== Mycobacterium tuberculosis Uncharacterized protein Rv1486c (Rv1486c) ==

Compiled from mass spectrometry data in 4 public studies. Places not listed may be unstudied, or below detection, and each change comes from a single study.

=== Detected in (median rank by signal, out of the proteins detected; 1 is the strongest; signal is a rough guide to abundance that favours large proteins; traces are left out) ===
• cultured cells  no. 1400 of 2500 (3 studies, 1200 to 1600)

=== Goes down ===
• Mycobacterium tuberculosis H37Rv cultured in Middlebrook 7H9 broth; DETA/NO (20 h) vs untreated: 2× (n=3)
• cell lysate of Mycobacterium tuberculosis clinical isolate S169 cultures; acid stress pH 4.5 vs pH 6.5: 2.8× (n=3)